Protein content of mock-infected human SK-N-SH neuroblastoma cells (1 to 413 of 3309)

SK-N-SH is a human neuroblastoma cell line that is used as a model for neurons in studies of brain-infecting viruses. These cells were mock-infected and harvested 48 hours later as whole-cell extracts. They serve as the uninfected reference for infections with Japanese encephalitis virus and West Nile virus.

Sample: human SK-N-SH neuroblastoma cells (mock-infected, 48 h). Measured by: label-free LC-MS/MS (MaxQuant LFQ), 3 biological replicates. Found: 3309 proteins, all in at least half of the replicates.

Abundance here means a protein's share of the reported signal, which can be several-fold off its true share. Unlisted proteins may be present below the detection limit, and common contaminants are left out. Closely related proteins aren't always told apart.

VIM [P08670]: 5.7%; LMNA [P02545]: 1.8%; H4C1 [P62805]: 1.5%; ANXA2/ANXA2P2 [P07355]: 1.2%; FLNA [P21333]: 1.1%; AHNAK [Q09666]: 1%; HSPA8 [P11142]: 0.95%; HSP90AA1 [P07900]: 0.93%; HNRNPA2B1 [P22626]: 0.92%; MYH9 [P35579]: 0.9%; H3-3A [P84243]: 0.85%; GAPDH [P04406]: 0.84%; HSPD1 [P10809]: 0.79%; PKM [P14618]: 0.76%; HSP90B1 [P14625]: 0.75%; PLEC [Q15149]: 0.72%; TUBB2B [Q9BVA1]: 0.7%; H2AX [P16104]: 0.61%; ENO1 [P06733]: 0.61%; TPM4 [P67936]: 0.6%; EEF1A1/EEF1A1P5 [P68104]: 0.58%; MDH2 [P40926]: 0.57%; HSPA5 [P11021]: 0.56%; NPM1 [P06748]: 0.55%; HNRNPU [Q00839]: 0.54%; P4HB [P07237]: 0.54%; HSP90AB1 [P08238]: 0.53%; ACTN4 [O43707]: 0.52%; LGALS1 [P09382]: 0.49%.
PDIA3 [P30101]: 0.49%; CLTC [Q00610]: 0.48%; ATP5F1B [P06576]: 0.48%; ATP5F1A [P25705]: 0.47%; CFL1 [P23528]: 0.47%; HNRNPK [P61978]: 0.44%; PPIA [P62937]: 0.44%; CALR [P27797]: 0.41%; H2AC14/H2AC12/H2AJ/… [Q99878]: 0.4%; TPI1 [P60174]: 0.4%; H1-2 [P16403]: 0.39%; CALD1 [Q05682]: 0.37%; EEF2 [P13639]: 0.36%; FLNC [Q14315]: 0.36%; RPS27A/UBA52 [P62979]: 0.35%; GANAB [Q14697]: 0.35%; PPIB [P23284]: 0.35%; HSPA9 [P38646]: 0.34%; NCL [P19338]: 0.32%; TUBB [P07437]: 0.31%; HNRNPC [P07910]: 0.31%; RPL4 [P36578]: 0.3%; HNRNPH1 [P31943]: 0.29%; HNRNPM [P52272]: 0.29%; PDIA4 [P13667]: 0.29%; FASN [P49327]: 0.28%; SERPINH1 [P50454]: 0.27%; HNRNPL [P14866]: 0.27%; ALDOA [P04075]: 0.26%.
PRDX1 [Q06830]: 0.26%; TUFM [P49411]: 0.26%; MATR3 [P43243]: 0.26%; HNRNPD [Q14103]: 0.25%; MAP1B [P46821]: 0.25%; SPTBN1 [Q01082]: 0.25%; NONO [Q15233]: 0.25%; FLNB [O75369]: 0.24%; HSPE1 [P61604]: 0.24%; FSCN1 [Q16658]: 0.24%; TLN1 [Q9Y490]: 0.23%; PFN1 [P07737]: 0.23%; TRIM28 [Q13263]: 0.23%; LMNB1 [P20700]: 0.23%; VCP [P55072]: 0.23%; LRPPRC [P42704]: 0.23%; PDIA6 [Q15084]: 0.23%; YWHAE [P62258]: 0.23%; NT5E [P21589]: 0.22%; HNRNPA3 [P51991]: 0.22%; RPL6 [Q02878]: 0.22%; RACK1 [P63244]: 0.22%; RPS4X [P62701]: 0.21%; PGK1 [P00558]: 0.21%; PHB1 [P35232]: 0.21%; TMSB4X [P62328]: 0.21%; SLC25A6 [P12236]: 0.21%; DHX9 [Q08211]: 0.21%; CCT2 [P78371]: 0.2%.
LDHA [P00338]: 0.2%; EIF4A1 [P60842]: 0.2%; MARCKS [P29966]: 0.2%; H1-5 [P16401]: 0.2%; RPS3A [P61247]: 0.19%; HMGB1/HMGB1P1 [P09429]: 0.19%; RPL3 [P39023]: 0.19%; SFPQ [P23246]: 0.19%; CCT8 [P50990]: 0.18%; HSPB1 [P04792]: 0.18%; RPS8 [P62241]: 0.18%; TKT [P29401]: 0.18%; RPLP2 [P05387]: 0.18%; TAGLN [Q01995]: 0.18%; TAGLN2 [P37802]: 0.18%; YWHAZ [P63104]: 0.18%; RBMX [P38159]: 0.18%; PTBP1 [P26599]: 0.17%; GNB2 [P62879]: 0.17%; RPSA [P08865]: 0.17%; PHB2 [Q99623]: 0.17%; CALM1 [E7EMB3]: 0.17%; UBA1 [P22314]: 0.17%; VDAC1 [P21796]: 0.17%; RPLP0 [P05388]: 0.16%; GOT2 [P00505]: 0.16%; RPL13 [P26373]: 0.16%; RPL5 [P46777]: 0.16%; PRKCSH [P14314]: 0.16%.
RPL7A [P62424]: 0.16%; CCT5 [P48643]: 0.15%; XRCC5 [P13010]: 0.15%; YBX1 [P67809]: 0.15%; ACTN1 [P12814]: 0.15%; NES [P48681]: 0.15%; CALU [O43852]: 0.15%; ILF3 [Q12906]: 0.15%; CCT3 [P49368]: 0.14%; VCL [P18206]: 0.14%; PRDX2 [P32119]: 0.14%; DPYSL2 [Q16555]: 0.14%; ANXA5 [P08758]: 0.14%; DBN1 [Q16643]: 0.14%; LDHB [P07195]: 0.14%; TXNDC5 [Q8NBS9]: 0.14%; TCP1 [P17987]: 0.14%; STMN1 [P16949]: 0.14%; MSN [P26038]: 0.14%; DDX39B [Q13838]: 0.13%; RPL8 [P62917]: 0.13%; KPNB1 [Q14974]: 0.13%; ITGB1 [P05556]: 0.13%; TGM2 [P21980]: 0.13%; RPL7 [P18124]: 0.13%; PRPF19 [Q9UMS4]: 0.13%; IMMT [Q16891]: 0.13%; RAN [P62826]: 0.13%; PTMA [P06454]: 0.13%.
CCT4 [P50991]: 0.12%; DYNC1H1 [Q14204]: 0.12%; CKAP4 [Q07065]: 0.12%; RPS3 [P23396]: 0.12%; VDAC2 [P45880]: 0.12%; GSTP1 [P09211]: 0.12%; DDX5 [P17844]: 0.12%; SYNCRIP [O60506]: 0.12%; EEF1G [P26641]: 0.12%; PRDX3 [P30048]: 0.12%; STIP1 [P31948]: 0.12%; TUBB3 [Q13509]: 0.12%; CCT6A [P40227]: 0.12%; RPS18 [P62269]: 0.12%; RPL18 [Q07020]: 0.11%; PRDX6 [P30041]: 0.11%; ARHGDIA [P52565]: 0.11%; HADHA [P40939]: 0.11%; HSD17B10 [Q99714]: 0.11%; RPS2 [P15880]: 0.11%; CSE1L [P55060]: 0.11%; YWHAG [P61981]: 0.11%; HNRNPUL2 [Q1KMD3]: 0.11%; TUBB4A [P04350]: 0.11%; NUMA1 [Q14980]: 0.11%; ACLY [P53396]: 0.11%; RPL10/RPL10L [P27635]: 0.11%; RPS9 [P46781]: 0.11%; RPL17 [P18621]: 0.11%.
RPS12 [P25398]: 0.11%; PRKDC [P78527]: 0.11%; TPR [P12270]: 0.11%; TMSB10 [P63313]: 0.11%; EIF5A/EIF5AL1 [P63241]: 0.1%; RPS11 [P62280]: 0.1%; ANXA6 [P08133]: 0.1%; IDH2 [P48735]: 0.1%; PCBP1 [Q15365]: 0.1%; UCHL1 [P09936]: 0.1%; SUPT16H [Q9Y5B9]: 0.1%; C1QBP [Q07021]: 0.1%; ERH [P84090]: 0.1%; SND1 [Q7KZF4]: 0.1%; RBBP4 [Q09028]: 0.1%; RPS7 [P62081]: 0.1%; RPL27 [P61353]: 0.1%; PGAM1 [P18669]: 0.1%; PABPC1/PABPC3 [P11940]: 0.1%; RPL15 [P61313]: 0.1%; S100A10 [P60903]: 0.099%; GNAI2 [P04899]: 0.099%; EPRS1 [P07814]: 0.099%; S100A11 [P31949]: 0.098%; RPN1 [P04843]: 0.098%; KHSRP [Q92945]: 0.098%; GDI2 [P50395]: 0.097%; SEPTIN2 [Q15019]: 0.097%; SRSF1 [Q07955]: 0.095%.
WDR1 [O75083]: 0.093%; HNRNPA0 [Q13151]: 0.092%; CCT7 [Q99832]: 0.092%; GLS [O94925]: 0.092%; SSRP1 [Q08945]: 0.092%; CTSD [P07339]: 0.092%; PARP1 [P09874]: 0.091%; HYOU1 [Q9Y4L1]: 0.091%; HNRNPF [P52597]: 0.091%; ANXA1 [P04083]: 0.091%; COL1A1 [P02452]: 0.091%; RPS13 [P62277]: 0.09%; SEPTIN7 [Q16181]: 0.09%; ZYX [Q15942]: 0.09%; CTSB [P07858]: 0.09%; HSPA4 [P34932]: 0.089%; SHMT2 [P34897]: 0.089%; GPI [P06744]: 0.088%; RPL13A [P40429]: 0.088%; PPP1CA [P62136]: 0.087%; SF3B3 [Q15393]: 0.086%; CKB [P12277]: 0.086%; SNRNP200 [O75643]: 0.086%; EFTUD2 [Q15029]: 0.085%; YWHAQ [P27348]: 0.084%; DLD [P09622]: 0.084%; RPL30 [P62888]: 0.084%; RPL10A [P62906]: 0.083%; IMPDH2 [P12268]: 0.082%.
S100A6 [P06703]: 0.082%; HNRNPR [O43390]: 0.082%; RUVBL2 [Q9Y230]: 0.082%; RPS19 [P39019]: 0.081%; RPL18A [Q02543]: 0.081%; FKBP4 [Q02790]: 0.081%; RUVBL1 [Q9Y265]: 0.081%; RPL28 [P46779]: 0.08%; PPP2R1A [P30153]: 0.08%; PARK7 [Q99497]: 0.08%; ACAT1 [P24752]: 0.08%; RPL32 [P62910]: 0.079%; XRCC6 [P12956]: 0.079%; PRDX5 [P30044]: 0.079%; CS [O75390]: 0.079%; SRSF3 [P84103]: 0.078%; FUS [P35637]: 0.077%; H2AZ2/H2AZ1 [Q71UI9]: 0.075%; SEPTIN9 [Q9UHD8]: 0.075%; INA [Q16352]: 0.075%; SET [Q01105]: 0.075%; ILF2 [Q12905]: 0.074%; SF3B2 [Q13435]: 0.074%; CLINT1 [Q14677]: 0.074%; HDGF [P51858]: 0.073%; DDB1 [Q16531]: 0.072%; CTTN [Q14247]: 0.072%; MACROH2A1 [O75367]: 0.072%; AKR1B1 [P15121]: 0.072%.
RBM14 [Q96PK6]: 0.072%; RPL21 [P46778]: 0.072%; SRSF7 [Q16629]: 0.071%; PEBP1 [P30086]: 0.071%; RPLP1 [P05386]: 0.071%; RPL19 [P84098]: 0.071%; HSD17B4 [P51659]: 0.071%; PRDX4 [Q13162]: 0.071%; RPS16 [P62249]: 0.071%; SEPTIN11 [Q9NVA2]: 0.071%; CLIC1 [O00299]: 0.071%; ALCAM [Q13740]: 0.07%; IQGAP1 [P46940]: 0.07%; RPL12 [P30050]: 0.07%; RPL9 [P32969]: 0.07%; ELAVL1 [Q15717]: 0.069%; HMGB2 [P26583]: 0.069%; RPS17 [P08708]: 0.069%; HADHB [P55084]: 0.069%; UQCRC2 [P22695]: 0.068%; ATIC [P31939]: 0.068%; PRPF8 [Q6P2Q9]: 0.068%; RPS14 [P62263]: 0.068%; CANX [P27824]: 0.067%; TRA2B [P62995]: 0.067%; H1-4 [P10412]: 0.066%; EEF1B2 [P24534]: 0.066%; CSRP1 [P21291]: 0.066%; MYO1C [O00159]: 0.065%.
TUBB8 [Q3ZCM7]: 0.065%; CCAR2 [Q8N163]: 0.064%; RPL11 [P62913]: 0.064%; EEF1D [P29692]: 0.064%; EIF3A [Q14152]: 0.064%; RPL27A [P46776]: 0.064%; RANBP2 [P49792]: 0.063%; HNRNPH3 [P31942]: 0.063%; PRMT1 [Q99873]: 0.063%; HSPH1 [Q92598]: 0.063%; RPL23A [P62750]: 0.063%; UGGT1 [Q9NYU2]: 0.063%; DDX3X/DDX3Y [O00571]: 0.063%; DPYSL3 [Q14195]: 0.062%; KHDRBS1 [Q07666]: 0.062%; ACADVL [P49748]: 0.062%; MIF [P14174]: 0.062%; BCLAF1 [Q9NYF8]: 0.062%; MYL12A/MYL12B/MYL9 [P19105]: 0.062%; CORO1C [Q9ULV4]: 0.061%; ACAA2 [P42765]: 0.061%; CACYBP [Q9HB71]: 0.061%; GNB1 [P62873]: 0.061%; ECHS1 [P30084]: 0.061%; TNC [P24821]: 0.061%; PSMD2 [Q13200]: 0.061%; PA2G4 [Q9UQ80]: 0.06%; ATP5PO [P48047]: 0.06%; RPL36 [Q9Y3U8]: 0.06%.
TPD52L2 [O43399]: 0.06%; STOML2 [Q9UJZ1]: 0.06%; FH [P07954]: 0.06%; THRAP3 [Q9Y2W1]: 0.059%; PAICS [P22234]: 0.059%; ATP1A1 [P05023]: 0.059%; ACTR3 [P61158]: 0.059%; EIF4A3 [P38919]: 0.059%; GLUD1/GLUD2 [P00367]: 0.058%; UQCRC1 [P31930]: 0.058%; RSL1D1 [O76021]: 0.058%; LRRC59 [Q96AG4]: 0.058%; ITGA3 [P26006]: 0.058%; SF3A1 [Q15459]: 0.058%; CYCS [P99999]: 0.058%; PLOD3 [O60568]: 0.057%; SNRPD2 [P62316]: 0.057%; MYOF [Q9NZM1]: 0.057%; IARS2 [Q9NSE4]: 0.057%; DARS1 [P14868]: 0.057%; MYL6B [P14649]: 0.057%; YWHAB [P31946]: 0.057%; RANBP1 [P43487]: 0.056%; PCNA [P12004]: 0.056%; RPL14 [P50914]: 0.056%; RPL31 [P62899]: 0.056%; P4HA1 [P13674]: 0.055%; ALDH18A1 [P54886]: 0.055%; KTN1 [Q86UP2]: 0.055%.
RPL23 [P62829]: 0.055%; ANP32A [P39687]: 0.055%; NIBAN1 [Q9BZQ8]: 0.055%; CAPZA1 [P52907]: 0.055%; RPL37A [P61513]: 0.054%; RPS6 [P62753]: 0.054%; RPL34 [P49207]: 0.054%; RPS20 [P60866]: 0.054%; HK1 [P19367]: 0.054%; GTF2I [P78347]: 0.054%; VGF [O15240]: 0.053%; NASP [P49321]: 0.053%; AP2B1 [P63010]: 0.053%; FUBP1 [Q96AE4]: 0.053%; MTHFD1 [P11586]: 0.053%; RPS23 [P62266]: 0.053%; DDX21 [Q9NR30]: 0.053%; LONP1 [P36776]: 0.052%; SDHA [P31040]: 0.052%; TCOF1 [Q13428]: 0.052%; SSB [P05455]: 0.052%; CLIC4 [Q9Y696]: 0.052%; SNU13 [P55769]: 0.052%; PLIN3 [O60664]: 0.052%; CAND1 [Q86VP6]: 0.052%; DHX15 [O43143]: 0.052%; TRAP1 [Q12931]: 0.051%; SOD1 [P00441]: 0.051%; DDX1 [Q92499]: 0.051%.
RPS26/RPS26P11 [P62854]: 0.051%; SNRPD3 [P62318]: 0.051%; RPL26 [P61254]: 0.051%; ERP29 [P30040]: 0.051%; ALDH2 [P05091]: 0.051%; RHOA [P61586]: 0.05%; RPL29 [P47914]: 0.05%; CNN3 [Q15417]: 0.05%; SNRPB/SNRPN [P14678]: 0.05%; IPO5 [O00410]: 0.05%; CAV1 [Q03135]: 0.05%; CDC37 [Q16543]: 0.05%; HNRNPDL [O14979]: 0.049%; RALY [Q9UKM9]: 0.049%; RBBP7 [Q16576]: 0.049%; PSMC4 [P43686]: 0.049%; PSMD11 [O00231]: 0.049%; ARPC2 [O15144]: 0.049%; ECH1 [Q13011]: 0.049%; CAPZB [P47756]: 0.048%; OGDH [Q02218]: 0.048%; PSMA7 [O14818]: 0.048%; GART [P22102]: 0.048%; CBX3 [Q13185]: 0.048%; MDH1 [P40925]: 0.048%; PSMA1 [P25786]: 0.047%; FBL [P22087]: 0.047%; PSMD1 [Q99460]: 0.047%; PDCD6IP [Q8WUM4]: 0.047%.
RNH1 [P13489]: 0.047%; NUP93 [Q8N1F7]: 0.047%; OAT [P04181]: 0.047%; RAB1A [P62820]: 0.047%; ATP2A2 [P16615]: 0.047%; RPL35A [P18077]: 0.047%; AHCY [P23526]: 0.047%.

Vimentin leads the list by a wide margin, followed by lamin A/C, histones, annexin A2, filamins and AHNAK. This gives the proteome a strongly cytoskeletal, mesenchymal-like character. SK-N-SH is known to contain both neuroblastic and flat, substrate-adherent cell types, which fits the intermediate-filament and actin-binding proteins near the top.